== Proteins in decellularized bovine endometrium extracellular matrix (1 to 487 of 1948) ==

Bovine endometrium, the inner lining of the uterus, was decellularized so that mainly its extracellular matrix remained. The matrix was characterized as a possible bio-ink for engineering reproductive tissue. Samples of two types, labelled F and L, are combined here.

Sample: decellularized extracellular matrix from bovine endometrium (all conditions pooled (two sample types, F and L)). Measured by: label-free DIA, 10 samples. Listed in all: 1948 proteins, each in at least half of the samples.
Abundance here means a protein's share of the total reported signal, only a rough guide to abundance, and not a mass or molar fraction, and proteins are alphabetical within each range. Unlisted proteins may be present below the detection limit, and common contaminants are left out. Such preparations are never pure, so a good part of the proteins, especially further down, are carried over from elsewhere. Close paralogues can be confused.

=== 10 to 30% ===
COL1A1, Collagen alpha-1(I) chain  annotated in: secreted and extracellular space

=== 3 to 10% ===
COL1A2, Collagen alpha-2(I) chain  annotated in: secreted and extracellular space
VIM, Vimentin  annotated in: cytoplasm and cytoskeleton

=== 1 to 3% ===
DPT, Dermatopontin  annotated in: secreted and extracellular space
H2BC12, Histone H2B type 1-K  annotated in: nucleus and chromosome
HSPB1, Heat shock protein beta-1  annotated in: cytoplasm and nucleus
LMNA, Lamin A/C
LUM, Lumican  annotated in: secreted and extracellular space
TGM2, Protein-glutamine gamma-glutamyltransferase 2  annotated in: cytoplasm and cytosol
TPM1, Tropomyosin alpha-1 chain  annotated in: cytoplasm and cytoskeleton
TUBA1D, Tubulin alpha-1D chain  annotated in: cytoplasm and cytoskeleton

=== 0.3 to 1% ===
ACTA1, Actin, alpha skeletal muscle  annotated in: cytoplasm and cytoskeleton
ACTB/ACTG1, Actin, cytoplasmic 1  annotated in: cytoplasm and cytoskeleton
ALB, Albumin  annotated in: secreted
BANF1, Barrier-to-autointegration factor  annotated in: nucleus and chromosome
COL6A1, Collagen type VI alpha 1 chain
COL6A3, Collagen type VI alpha 3 chain
DES, Desmin  annotated in: cytoplasm and myofibril
FGA, Fibrinogen alpha chain  annotated in: secreted
FGB, Fibrinogen beta chain  annotated in: secreted
G3N0V0, Uncharacterized protein
GAPDH, Glyceraldehyde-3-phosphate dehydrogenase  annotated in: cytoplasm and cytosol
H2AJ, Histone H2A.J  annotated in: nucleus and chromosome
H3-3A, Histone H3.3  annotated in: nucleus and chromosome
HBA, Hemoglobin subunit alpha
HBB, Hemoglobin subunit beta
IGL@, IGL@ protein
KRT19, Keratin, type I cytoskeletal 19
MYL6, Myosin light polypeptide 6
SFPQ, Splicing factor proline and glutamine rich
TINAGL1, Tubulointerstitial nephritis antigen like 1
TUBB4B, Tubulin beta-4B chain  annotated in: cytoplasm and cytoskeleton
TUBB5, Tubulin beta-5 chain  annotated in: cytoplasm and cytoskeleton

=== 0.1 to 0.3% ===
A0A3Q1LFQ2, Uncharacterized protein
A0A6B9SCV7, Ig lamda chain variable region
ALDOA, Fructose-bisphosphate aldolase
ANXA2, Annexin A2  annotated in: secreted and extracellular space
ATP5F1B, ATP synthase F(1) complex catalytic subunit beta, mitochondrial  annotated in: mitochondrion
BUB3, Mitotic checkpoint protein BUB3  annotated in: nucleus and chromosome
C3, Complement C3  annotated in: secreted and cell surface
CAVIN1, Caveolae associated protein 1
COL18A1, COL18A1 protein
COL3A1, Collagen alpha-1(III) chain
COL5A2, Collagen type V alpha 2 chain
COL6A2, Collagen type VI alpha 2 chain
CTRB1, CTRB1 protein
DCN, Decorin  annotated in: secreted and extracellular space
DPYSL2, Dihydropyrimidinase-related protein 2  annotated in: cytoplasm and cytosol
DPYSL3, DPYSL3 protein
EEF1A1, Elongation factor 1-alpha 1  annotated in: cytoplasm and nucleus
EMILIN1, Elastin microfibril interfacer 1
FGG, Fibrinogen gamma-B chain  annotated in: secreted
FLNA, Filamin A
FMOD, Fibromodulin  annotated in: secreted and extracellular space
FN1, Fibronectin  annotated in: secreted and extracellular space
GC, Vitamin D-binding protein  annotated in: secreted
H1-3/H1-2, Histone H1.3  annotated in: nucleus and chromosome
H4C9, Histone H4
HNRNPH1, Heteroous nuclear ribonucleoprotein H1
HNRNPM, Heteroous nuclear ribonucleoprotein M
HSP90B1, Endoplasmin  annotated in: endoplasmic reticulum and sarcoplasmic reticulum lumen
HSPA8, Heat shock cognate 71 kDa protein  annotated in: cytoplasm and melanosome
HSPG2, Heparan sulfate proteoglycan 2
KRT18, KRT18 protein
KRT8, Keratin, type II cytoskeletal 8  annotated in: cytoplasm and nucleus
LMNB1, LMNB1 protein
LMNB2, Lamin B2
LSM3, U6 snRNA-associated Sm-like protein LSm3  annotated in: nucleus
LSM8, U6 snRNA-associated Sm-like protein LSm8  annotated in: nucleus
MYL9, Myosin regulatory light polypeptide 9  annotated in: cytoplasm and cytoskeleton
NID1, NID1 protein
NID2, NID2 protein
OGN, Mimecan  annotated in: secreted and extracellular space
PPIA, Peptidyl-prolyl cis-trans isomerase A  annotated in: cytoplasm and secreted
PPIB, Peptidyl-prolyl cis-trans isomerase B  annotated in: endoplasmic reticulum and melanosome
PRDX2, Peroxiredoxin-2  annotated in: cytoplasm
PRDX4, Peroxiredoxin-4  annotated in: cytoplasm and endoplasmic reticulum
PRPF19, Pre-mRNA-processing factor 19  annotated in: nucleus and nucleoplasm
S100A4, Protein S100-A4  annotated in: secreted and nucleus
SEPTIN11, Septin-11  annotated in: cytoplasm and cytoskeleton
SEPTIN2, Septin-2  annotated in: cytoplasm and cytoskeleton
SERPINH1, Serpin H1  annotated in: endoplasmic reticulum
SNRPG, Small nuclear ribonucleoprotein G  annotated in: cytoplasm and cytosol
SRSF3, Serine/arginine-rich splicing factor 3  annotated in: nucleus and cytoplasm
SRSF6, Serine/arginine-rich splicing factor 6  annotated in: nucleus
TGFBI, Transforming growth factor-beta-induced protein ig-h3  annotated in: secreted and extracellular space
TPM4, Tropomyosin 4
TUBA4A, Tubulin alpha-4A chain  annotated in: cytoplasm and cytoskeleton
TUBB6, Tubulin beta-6 chain  annotated in: cytoplasm and cytoskeleton

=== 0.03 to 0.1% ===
A0A3Q1LSF0, Ig-like domain-containing protein
A0A3Q1M3L6, Ig-like domain-containing protein
A0A6B9SBS4, Ig lamda chain variable region
A0A6B9SF49, Ig lamda chain variable region
A2M, Alpha-2-macroglobulin  annotated in: secreted
AHNAK, AHNAK nucleoprotein
ANXA1, Annexin A1  annotated in: nucleus and cytoplasm
ANXA5, Annexin A5
APOA1, Apolipoprotein A-I  annotated in: secreted
APOA4, Apolipoprotein A-IV  annotated in: secreted
APOH, Beta-2-glycoprotein 1  annotated in: secreted
ASPN, Asporin  annotated in: secreted and extracellular space
ASRGL1, Isoaspartyl peptidase/L-asparaginase  annotated in: cytoplasm
ATP5F1A, ATP synthase F(1) complex subunit alpha, mitochondrial  annotated in: mitochondrion and cell membrane
BRK1, BRICK1 subunit of SCAR/WAVE actin nucleating complex
CALM, Calmodulin  annotated in: cytoplasm and cytoskeleton
CAPZA1, F-actin-capping protein subunit alpha-1  annotated in: cytoplasm and cytoskeleton
CAPZA2, F-actin-capping protein subunit alpha-2
CAVIN3, Caveolae-associated protein 3  annotated in: cytoplasm and membrane
CCN5, Cellular communication network factor 5
CELA3B, Chymotrypsin-like elastase family, member 3B
CFH, Complement factor H  annotated in: secreted
CLU, Clusterin  annotated in: secreted and nucleus
CNN1, Calponin-1
COL12A1, Collagen alpha-1(XII) chain
COL14A1, Collagen type XIV alpha 1 chain
COL15A1, Collagen type XV alpha 1 chain
COL4A1, Collagen alpha-1(IV) chain  annotated in: secreted and extracellular space
COL4A2, Collagen alpha-2(IV) chain  annotated in: secreted and extracellular space
COL5A1, Collagen type V alpha 1 chain
COL5A3, Collagen type V alpha 3 chain
COPE, Coatomer subunit epsilon  annotated in: cytoplasm and Golgi
COX5A, Cytochrome c oxidase subunit 5A, mitochondrial  annotated in: mitochondrion
DCTN2, Dynactin subunit 2  annotated in: cytoplasm and cytoskeleton
ECM1, Extracellular matrix protein 1
EEF1B, Elongation factor 1-beta
EEF1D, Elongation factor 1-delta
EEF2, Elongation factor 2  annotated in: cytoplasm and nucleus
EIF3I, Eukaryotic translation initiation factor 3 subunit I  annotated in: cytoplasm
EIF4A1, Eukaryotic initiation factor 4A-I  annotated in: cytoplasm and perinuclear region
ERLIN2, Erlin-2  annotated in: endoplasmic reticulum
EZR, Ezrin  annotated in: apical cell membrane and cell projection
FBLN1, Fibulin-1
FBLN5, Fibulin-5  annotated in: secreted and extracellular space
GNAS, Guanine nucleotide-binding protein G(s) subunit alpha isoforms short  annotated in: cell membrane
GNB1, Guanine nucleotide-binding protein G(I)/G(S)/G(T) subunit beta-1
GNB2, Guanine nucleotide-binding protein G(I)/G(S)/G(T) subunit beta-2  annotated in: cytoplasm and perinuclear region
GSN, Gelsolin  annotated in: cytoplasm and cytoskeleton
HMGB1, High mobility group protein B1  annotated in: nucleus and chromosome
HNRNPA2B1, Heterogeneous nuclear ribonucleoproteins A2/B1  annotated in: nucleus and nucleoplasm
HNRNPF, Heterogeneous nuclear ribonucleoprotein F  annotated in: nucleus and nucleoplasm
HNRNPH3, Heteroous nuclear ribonucleoprotein H3
HNRNPK, Heterogeneous nuclear ribonucleoprotein K  annotated in: cytoplasm and nucleus
HNRNPL, Heteroous nuclear ribonucleoprotein L
HNRNPU, Heterogeneous nuclear ribonucleoprotein U (Scaffold attachment factor A)
HNRPC, Heterogeneous nuclear ribonucleoprotein C (C1/C2)
HRG, Histidine-rich glycoprotein  annotated in: secreted
HSP90AA1, Heat shock protein HSP 90-alpha  annotated in: nucleus and cytoplasm
HSPA1B/HSPA1A, Heat shock 70 kDa protein 1B  annotated in: cytoplasm and cytoskeleton
HSPA2, Heat shock-related 70 kDa protein 2  annotated in: cytoplasm and cytoskeleton
HSPA5, Endoplasmic reticulum chaperone BiP  annotated in: endoplasmic reticulum and melanosome
HSPA6, Heat shock protein family A (Hsp70) member 6
HSPB6, Heat shock protein beta-6  annotated in: cytoplasm and nucleus
IDH2, Isocitrate dehydrogenase [NADP], mitochondrial  annotated in: mitochondrion
IGK, IGK protein
ISYNA1, Inositol-3-phosphate synthase 1  annotated in: cytoplasm
ITIH4, Inter-alpha-trypsin inhibitor heavy chain H4  annotated in: secreted
KHSRP, KH-type splicing regulatory protein
KNG1, Kininogen-1  annotated in: secreted and extracellular space
KRT7, Keratin, type II cytoskeletal 7
LAMA4, Laminin subunit alpha 4
LAMB2, Laminin, beta 2 (laminin S)
LAMC1, Laminin subunit gamma 1
LOC100141266, Tubulin alpha chain
LOC100847119, Uncharacterized protein
LOC107131209, Uncharacterized protein
LOX, Protein-lysine 6-oxidase  annotated in: secreted and extracellular space
LSM2, U6 snRNA-associated Sm-like protein LSm2
LSM5, U6 snRNA-associated Sm-like protein LSm5  annotated in: nucleus
LSM7, LSM7 homolog, U6 small nuclear RNA and mRNA degradation associated
MAT2B, Methionine adenosyltransferase 2 subunit beta
MDH2, Malate dehydrogenase, mitochondrial  annotated in: mitochondrion
MFAP2, Microfibrillar-associated protein 2  annotated in: secreted and extracellular space
MFAP4, Microfibril-associated glycoprotein 4  annotated in: secreted and extracellular space
MLF2, Myeloid leukemia factor 2
MYH10, Myosin-10  annotated in: cell projection and lamellipodium
MYH9, Myosin heavy chain 9
MYL3, Myosin light chain 3
NES, Nestin
NPM1, Nucleophosmin  annotated in: nucleus and nucleolus
OLFML1, Olfactomedin like 1
OLFML3, Olfactomedin-like protein 3  annotated in: secreted
P4HB, Protein disulfide-isomerase  annotated in: endoplasmic reticulum and melanosome
PCBP1, Poly(rC)-binding protein 1  annotated in: nucleus and cytoplasm
PCBP2, Poly(rC) binding protein 2
PDIA3, Protein disulfide-isomerase A3  annotated in: endoplasmic reticulum and melanosome
PFDN1, Prefoldin subunit 1
PFDN2, Prefoldin subunit 2  annotated in: nucleus and cytoplasm
PKM, Pyruvate kinase
PLAC9, Placenta-specific protein 9  annotated in: secreted
PLEC, Plectin
PLG, Plasminogen  annotated in: secreted
POLR2C, DNA-directed RNA polymerase II subunit RPB3  annotated in: nucleus
PPIH, Peptidyl-prolyl cis-trans isomerase H  annotated in: nucleus and cytoplasm
PPIL1, Peptidyl-prolyl cis-trans isomerase-like 1  annotated in: nucleus
PPP1CB, Serine/threonine-protein phosphatase PP1-beta catalytic subunit  annotated in: cytoplasm and nucleus
PRDX1, Peroxiredoxin-1  annotated in: cytoplasm
PRELP, Prolargin  annotated in: secreted and extracellular space
PSMB6, Proteasome subunit beta type-6  annotated in: cytoplasm and nucleus
PTGES3, Prostaglandin E synthase 3  annotated in: cytoplasm
PTP, Lithostathine  annotated in: secreted
PYCR3, Pyrroline-5-carboxylate reductase 3  annotated in: cytoplasm
RACK1, Small ribosomal subunit protein RACK1  annotated in: cell membrane and cytoplasm
RAE1, mRNA export factor  annotated in: cytoplasm and nucleus
RBM4, RNA-binding protein 4  annotated in: nucleus and nucleolus
RCN1, Reticulocalbin 1
RNPS1, RNA-binding protein with serine-rich domain 1  annotated in: nucleus and cytoplasm
RPA3, Replication protein A3
RPL30, Large ribosomal subunit protein eL30  annotated in: cytoplasm
RPLP2, Large ribosomal subunit protein P2
RPS21, Small ribosomal subunit protein eS21  annotated in: cytoplasm and cytosol
RPSA, Small ribosomal subunit protein uS2  annotated in: cell membrane and cytoplasm
RTCB, RNA-splicing ligase RtcB homolog  annotated in: nucleus and cytoplasm
S100A11, Protein S100
SAP18, Histone deacetylase complex subunit SAP18  annotated in: nucleus and cytoplasm
SBSPON, Somatomedin-B and thrombospondin type-1 domain-containing protein  annotated in: secreted and extracellular space
SDHB, Succinate dehydrogenase [ubiquinone] iron-sulfur subunit, mitochondrial  annotated in: mitochondrion
SEPTIN5, Septin-5  annotated in: cytoplasm and cytoskeleton
SEPTIN7, Septin-7  annotated in: cytoplasm and chromosome
SEPTIN8, Septin-8  annotated in: cytoplasm and cytoskeleton
SND1, Staphylococcal nuclease domain-containing protein 1  annotated in: cytoplasm and nucleus
SNRNP70, U1 small nuclear ribonucleoprotein 70 kDa  annotated in: nucleus and nucleoplasm
SNRPD3, Small nuclear ribonucleoprotein Sm D3
SNRPF, Small nuclear ribonucleoprotein F  annotated in: cytoplasm and cytosol
SRSF1, Serine/arginine-rich splicing factor 1  annotated in: cytoplasm and nucleus
SRSF2, Serine/arginine-rich splicing factor 2  annotated in: nucleus and nucleoplasm
SRSF7, Serine/arginine-rich splicing factor 7  annotated in: nucleus and cytoplasm
SUB1, Activated RNA polymerase II transcriptional coactivator p15
SYCN, Syncollin
TKT, Transketolase
TLN1, Talin 1
TUBB2A, Tubulin beta chain
TUFM, Elongation factor Tu, mitochondrial  annotated in: mitochondrion
UQCRC1, Cytochrome b-c1 complex subunit 1, mitochondrial  annotated in: mitochondrion
VCAN, Versican core protein  annotated in: secreted and extracellular space
VCL, Metavinculin
VDAC2, Non-selective voltage-gated ion channel VDAC2  annotated in: mitochondrion and membrane
VTN, Vitronectin
VWA1, von Willebrand factor A domain-containing protein 1  annotated in: secreted and extracellular space
YWHAE, 14-3-3 protein epsilon  annotated in: nucleus and cytoplasm
YWHAG, 14-3-3 protein gamma  annotated in: cytoplasm and cytosol
YWHAZ, 14-3-3 protein zeta/delta  annotated in: cytoplasm and melanosome

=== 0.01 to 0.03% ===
A0A3Q1LI44, Ig-like domain-containing protein
A0A3Q1LPG0, Ig-like domain-containing protein
ABI1, Abl interactor 1
ACADSB, Short/branched chain specific acyl-CoA dehydrogenase, mitochondrial  annotated in: mitochondrion
ACO2, Aconitate hydratase, mitochondrial  annotated in: mitochondrion
ACTG2, Actin, gamma-enteric smooth muscle  annotated in: cytoplasm and cytoskeleton
ACTN1, Alpha-actinin-1  annotated in: cytoplasm and cytoskeleton
ACTN4, Alpha-actinin-4  annotated in: nucleus and cytoplasm
ACTR1A, Actin related protein 1A
ADD1, Adducin 1
ADD3, Adducin 3
AEBP1, AE binding protein 1
ANP32A, Acidic leucine-rich nuclear phosphoprotein 32 family member A  annotated in: nucleus and cytoplasm
ANXA3, Annexin A3
ANXA6, Annexin A6  annotated in: cytoplasm and melanosome
ANXA7, Annexin A7
API5, Apoptosis inhibitor 5
APOE, Apolipoprotein E  annotated in: secreted and extracellular space
APPL1, Adaptor protein, phosphotyrosine interacting with PH domain and leucine zipper 1
APPL2, Adaptor protein, phosphotyrosine interacting with PH domain and leucine zipper 2
ARPC5L, Actin-related protein 2/3 complex subunit 5-like protein  annotated in: cytoplasm and cytoskeleton
ATP5PD, ATP synthase peripheral stalk subunit d, mitochondrial  annotated in: mitochondrion
B2M, Beta-2-microglobulin  annotated in: secreted
C9, Complement component C9  annotated in: secreted and target cell membrane
CALR, Calreticulin  annotated in: endoplasmic reticulum and cytoplasm
CAMK2D, Calcium/calmodulin-dependent protein kinase type II subunit delta  annotated in: cell membrane and sarcolemma
CAP1, Adenylyl cyclase-associated protein 1  annotated in: cell membrane
CAPN1, Calpain-1 catalytic subunit  annotated in: cytoplasm and cell membrane
CAPRIN1, Caprin-1  annotated in: cytoplasm and cytoplasmic ribonucleoprotein granule
CAT, Catalase  annotated in: peroxisome
CATHL1, Cathelicidin-1  annotated in: secreted
CAVIN2, Caveolae associated protein 2
CCAR2, Cell cycle and apoptosis regulator 2
CCT3, T-complex protein 1 subunit gamma  annotated in: cytoplasm
CCT5, CCT-epsilon
CCT8, T-complex protein 1 subunit theta  annotated in: cytoplasm and cytoskeleton
CDH13, Cadherin-13  annotated in: cell membrane and cytoplasm
CFB, Complement factor B  annotated in: secreted and cell surface
CFL1, Cofilin-1  annotated in: nucleus and cytoplasm
CGN1, Conglutinin
CKAP4, Cytoskeleton associated protein 4
COL16A1, Collagen type XVI alpha 1 chain
COL4A5, Collagen type IV alpha 5 chain
COPS8, COP9 signalosome complex subunit 8
CORO1B, Coronin
COX5B, Cytochrome c oxidase subunit 5B, mitochondrial  annotated in: mitochondrion
CP, Ceruloplasmin
CSNK2B, Casein kinase II subunit beta  annotated in: nucleus
CTNNA1, Catenin alpha-1  annotated in: cytoplasm and cytoskeleton
CTTN, Cortactin
CUTA, Protein CutA
DCAF7, DDB1 and CUL4 associated factor 7
DDOST, Dolichyl-diphosphooligosaccharide--protein glycosyltransferase 48 kDa subunit  annotated in: endoplasmic reticulum
DDX1, ATP-dependent RNA helicase DDX1  annotated in: nucleus and cytoplasm
DDX17, RNA helicase
DDX39B, Spliceosome RNA helicase DDX39B  annotated in: nucleus and cytoplasm
DDX3X, RNA helicase
DLST, Dihydrolipoyllysine-residue succinyltransferase component of 2-oxoglutarate dehydrogenase complex, mitochondrial  annotated in: mitochondrion and nucleus
DNM1, Dynamin-1  annotated in: cell membrane and membrane
DTYMK, dTMP kinase
DYNC1I2, Cytoplasmic dynein 1 intermediate chain 2  annotated in: cytoplasm and cytoskeleton
DYNLL2, Dynein light chain 2, cytoplasmic  annotated in: cytoplasm and cytoskeleton
ECSOD, Superoxide dismutase
ELOC, Elongin-C  annotated in: nucleus
EMD, EMD protein
ES1, Glutamine amidotransferase like class 1 domain containing 3A
F1ME11, Small nuclear ribonucleoprotein E
FBN1, Fibrillin-1  annotated in: secreted and extracellular space
FHL1, Four and a half LIM domains 1
FHL2, Four and a half LIM domains protein 2  annotated in: cytoplasm and nucleus
FKBP4, Peptidyl-prolyl cis-trans isomerase FKBP4  annotated in: cytoplasm and cytosol
FKBP9, Peptidyl-prolyl cis-trans isomerase FKBP9  annotated in: endoplasmic reticulum
FLNC, Filamin C
FTL, Ferritin light chain  annotated in: cytoplasmic vesicle and autophagosome
FUBP1, Far upstream element binding protein 1
G3BP1, Ras GTPase-activating protein-binding protein 1  annotated in: cytoplasm and cytosol
G5E513, Ig mu chain C region
G6PD, Glucose-6-phosphate 1-dehydrogenase
GLUD1, Glutamate dehydrogenase 1, mitochondrial  annotated in: mitochondrion and endoplasmic reticulum
GP2, Glycoprotein 2
GPI, Glucose-6-phosphate isomerase  annotated in: cytoplasm and secreted
GPX1, Glutathione peroxidase 1  annotated in: cytoplasm and mitochondrion
GPX3, Glutathione peroxidase 3  annotated in: secreted
GSR, Glutathione reductase
H1-0, Histone H1.0  annotated in: nucleus and chromosome
H2BU1, Histone H2B
HNRNPA0, Heterogeneous nuclear ribonucleoprotein A0
HNRNPA1, Heterogeneous nuclear ribonucleoprotein A1  annotated in: nucleus and cytoplasm
HNRNPA3, Heteroous nuclear ribonucleoprotein A3
HNRNPD, Heteroous nuclear ribonucleoprotein D
HNRNPH2, Heterogeneous nuclear ribonucleoprotein H2  annotated in: nucleus and nucleoplasm
HNRNPR, HNRNPR protein
HNRNPUL2, Heteroous nuclear ribonucleoprotein U like 2
HOOK2, Hook microtubule tethering protein 2
HRG, Histidine-rich glycoprotein
HSP90AB1, Heat shock protein HSP 90-beta  annotated in: cytoplasm and melanosome
HSPA9, Stress-70 protein, mitochondrial  annotated in: mitochondrion and nucleus
HSPD1, 60 kDa heat shock protein, mitochondrial  annotated in: mitochondrion
HSPE1, 10 kDa heat shock protein, mitochondrial  annotated in: mitochondrion
IDH1, Isocitrate dehydrogenase [NADP] cytoplasmic  annotated in: cytoplasm and cytosol
ILK, Scaffold protein ILK  annotated in: cell junction and focal adhesion
IMPDH2, Inosine-5'-monophosphate dehydrogenase 2  annotated in: cytoplasm and nucleus
IQGAP1, IQ motif containing GTPase activating protein 1
ITGA7, Integrin subunit alpha 7
ITGB1, Integrin beta-1  annotated in: cell membrane and cell projection
ITGB4, Integrin beta
ITIH1, Inter-alpha-trypsin inhibitor heavy chain H1  annotated in: secreted
ITIH2, Inter-alpha-trypsin inhibitor heavy chain H2
IVD, Isovaleryl-CoA dehydrogenase, mitochondrial  annotated in: mitochondrion
JCHAIN, Immunoglobulin J chain
KANK2, KN motif and ankyrin repeat domain-containing protein 2  annotated in: cytoplasm and mitochondrion
KHDRBS1, KH RNA binding domain containing, signal transduction associated 1
KIF12, Protein AMBP
KPNB1, Karyopherin subunit beta 1
LAMA5, Laminin subunit alpha 5
LAMB1, Laminin subunit beta 1
LASP1, LIM and SH3 domain protein 1  annotated in: cytoplasm and cell cortex
LGALS1, Galectin-1  annotated in: secreted and extracellular space
LGALS9, Galectin-9  annotated in: cytoplasm and nucleus
LOC100138545, PML nuclear body scaffold
LPP, LIM domain containing preferred translocation partner in lipoma
LSM4, U6 snRNA-associated Sm-like protein LSm4  annotated in: nucleus
LSM6, LSM6 homolog, U6 small nuclear RNA and mRNA degradation associated
LTBP4, Latent transforming growth factor beta binding protein 4
MACROH2A1, Core histone macro-H2A
MAMDC2, MAM domain containing 2
MAP3K20, Mitogen-activated protein kinase kinase kinase 20
MAP4, Microtubule-associated protein 4  annotated in: cytoplasm and cytoskeleton
MAPRE1, Microtubule-associated protein RP/EB family member 1  annotated in: cytoplasm and cytoskeleton
MASP2, Mannan binding lectin serine peptidase 2
MATN2, MATN2 protein
MATR3, Matrin 3
MFAP5, Microfibrillar-associated protein 5  annotated in: secreted and extracellular space
MGP, Matrix Gla protein  annotated in: secreted
MIF, Macrophage migration inhibitory factor  annotated in: secreted and cytoplasm
MOBKL3, MOB family member 4, phocein
MVP, Major vault protein  annotated in: cytoplasm and nucleus
MYH11, MYH11 protein
MYLK, Myosin light chain kinase, smooth muscle  annotated in: cytoplasm and cell projection
MYO1C, Unconventional myosin-Ic  annotated in: cytoplasm and nucleus
NAB2, NGFI-A binding protein 2
NAP1L1, Nucleosome assembly protein 1-like 1  annotated in: nucleus and melanosome
NFKB1, Nuclear factor NF-kappa-B p105 subunit
NME2, Nucleoside diphosphate kinase B  annotated in: cytoplasm and cell projection
NONO, Non-POU domain containing octamer binding
NUDT21, Cleavage and polyadenylation specificity factor subunit 5  annotated in: nucleus and cytoplasm
NUDT5, Nudix hydrolase 5
NUMA1, Nuclear mitotic apparatus protein 1
OGDH, 2-oxoglutarate dehydrogenase complex component E1  annotated in: mitochondrion and nucleus
OTUB1, Ubiquitin thioesterase
OXCT1, Succinyl-CoA:3-ketoacid-coenzyme A transferase
PA2G4, Proliferation-associated 2G4
PABPC1, Polyadenylate-binding protein 1  annotated in: cytoplasm and stress granule
PDIA6, Protein disulfide-isomerase A6
PDLIM5, PDZ and LIM domain 5
PFDN6, Prefoldin subunit 6
PGK1, Phosphoglycerate kinase 1  annotated in: cytoplasm and cytosol
PGRMC1, Membrane-associated progesterone receptor component 1  annotated in: microsome membrane and smooth endoplasmic reticulum membrane
PHB1, Prohibitin 1  annotated in: mitochondrion and nucleus
PNP, Purine nucleoside phosphorylase  annotated in: cytoplasm
POLR1C, DNA-directed RNA polymerases I and III subunit RPAC1  annotated in: nucleus and cytoplasm
POLR1D, DNA-directed RNA polymerases I and III subunit RPAC2  annotated in: nucleus
POLR2E, DNA-directed RNA polymerases I, II, and III subunit RPABC1  annotated in: nucleus and nucleolus
POLR2I, DNA-directed RNA polymerase II subunit RPB9  annotated in: nucleus and nucleolus
POLR2L, DNA-directed RNA polymerases I, II, and III subunit RPABC5  annotated in: nucleus and nucleolus
POSTN, Periostin
PPP1R12A, Protein phosphatase 1 regulatory subunit
PPP2R1A, Serine/threonine-protein phosphatase 2A 65 kDa regulatory subunit A alpha isoform  annotated in: cytoplasm and nucleus
PRKCSH, Glucosidase 2 subunit beta  annotated in: endoplasmic reticulum
PSMA1, Proteasome subunit alpha type-1  annotated in: cytoplasm and nucleus
PSMA4, Proteasome subunit alpha type-4  annotated in: cytoplasm and nucleus
PSMA5, Proteasome subunit alpha type-5  annotated in: cytoplasm and nucleus
PSMA6, Proteasome subunit alpha type-6  annotated in: cytoplasm and nucleus
PSMB4, Proteasome subunit beta type-4  annotated in: cytoplasm and nucleus
PSMC3, Proteasome 26S subunit, ATPase 3
PTGR3, Prostaglandin reductase-3  annotated in: peroxisome
RAB1B, Ras-related protein Rab-1B  annotated in: cytoplasm and membrane
RAB5C, Ras-related protein Rab-5C  annotated in: cell membrane and early endosome membrane
RAN, GTP-binding nuclear protein Ran  annotated in: nucleus and cytoplasm
RBBP7, Histone-binding protein RBBP7  annotated in: nucleus
RBM14, RNA-binding protein 14  annotated in: nucleus and nucleolus
RCC2, RCC2 protein
RCN3, Reticulocalbin-3  annotated in: endoplasmic reticulum
RELCH, RAB11 binding and LisH domain, coiled-coil and HEAT repeat containing
RING1, E3 ubiquitin-protein ligase RING1
RNASEH2C, Ribonuclease H2 subunit C  annotated in: nucleus
RNH1, Ribonuclease inhibitor
RPA2, Replication protein A2
RPL14, Large ribosomal subunit protein eL14  annotated in: cytoplasm
RPL35A, Large ribosomal subunit protein eL33  annotated in: cytoplasm
RPL6, Large ribosomal subunit protein eL6  annotated in: cytoplasm and cytosol
RPN1, Dolichyl-diphosphooligosaccharide--protein glycosyltransferase subunit 1
RPS12, Small ribosomal subunit protein eS12  annotated in: nucleus and nucleolus
RPS27A, Ubiquitin-ribosomal protein eS31 fusion protein  annotated in: cytoplasm and nucleus
RPS27L, Small ribosomal subunit protein eS27-like
RPS7, Small ribosomal subunit protein eS7  annotated in: cytoplasm and cytoskeleton
RPS8, Small ribosomal subunit protein eS8  annotated in: cytoplasm and membrane
RRBP1, Ribosome binding protein 1
RUVBL2, RuvB-like 2  annotated in: nucleus and nucleoplasm
SAFB, SAFB protein
SDHA, Succinate dehydrogenase [ubiquinone] flavoprotein subunit, mitochondrial  annotated in: mitochondrion
SEC13, Protein SEC13 homolog  annotated in: cytoplasmic vesicle and copii-coated vesicle membrane
SEC31A, SEC31 homolog A, COPII coat complex component
SEPT4, Septin
SEPTIN6, Septin-6  annotated in: cytoplasm and cytoskeleton
SEPTIN9, Septin 9
SERPINA3-2/SERPINA3-1, Serpin A3-2  annotated in: cytoplasmic vesicle and secretory vesicle
SERPINC1, Antithrombin-III  annotated in: secreted and extracellular space
SERPINF2, Alpha-2-antiplasmin  annotated in: secreted
SET, SET nuclear oncogene
SF3B5, Splicing factor 3B subunit 5  annotated in: nucleus
SNRPB, Small nuclear ribonucleoprotein-associated protein B'  annotated in: cytoplasm and cytosol
SNRPE, Small nuclear ribonucleoprotein E  annotated in: cytoplasm and cytosol
SON, SON DNA and RNA binding protein
SPARC, SPARC  annotated in: secreted and extracellular space
SPTAN1, Spectrin alpha, non-erythrocytic 1
SPTBN1, Spectrin beta chain
SRSF10, FUS interacting protein (Serine/arginine-rich) 1
STOM, STOM protein
STRN, Striatin
SYNM, Synemin
TAGLN, Transgelin  annotated in: cytoplasm
TAGLN2, Transgelin-2
TARDBP, TAR DNA-binding protein 43
TGFB1I1, Transforming growth factor beta-1-induced transcript 1 protein  annotated in: cell junction and focal adhesion
TLN2, Talin 2
TMOD3, Tropomodulin 3
TMPO, Thymopoietin
TNC, Tenascin C
TNMD, Myodulin
TNXB, Tenascin XB
TPM3, Tropomyosin alpha-3 chain  annotated in: cytoplasm and cytoskeleton
TPP1, Tripeptidyl-peptidase 1  annotated in: lysosome and melanosome
TRIM28, Tripartite motif containing 28
TRIOBP, TRIO and F-actin binding protein
TRMT112, Multifunctional methyltransferase subunit TRM112-like protein  annotated in: nucleus and nucleoplasm
TXNDC5, Thioredoxin domain containing 5
U2AF1, Splicing factor U2AF 35 kDa subunit  annotated in: nucleus
UBE2I, SUMO-conjugating enzyme UBC9
VASP, Vasodilator-stimulated phosphoprotein  annotated in: cytoplasm and cytoskeleton
VAT1, Vesicle amine transport 1
VBP1, Prefoldin subunit 3  annotated in: cytoplasm and nucleus
VCP, Transitional endoplasmic reticulum ATPase  annotated in: cytoplasm and cytosol
VDAC1, Non-selective voltage-gated ion channel VDAC1  annotated in: mitochondrion and cell membrane
YWHAB, 14-3-3 protein beta/alpha  annotated in: cytoplasm and melanosome
YWHAQ, 14-3-3 protein theta  annotated in: cytoplasm

Type I collagen leads the list, with type III and VI collagens, lumican and nidogens also present. Epithelial keratins 8 and 19 reflect residues of the uterine lining epithelium. Haemoglobin, fibrinogen and albumin indicate trapped blood components.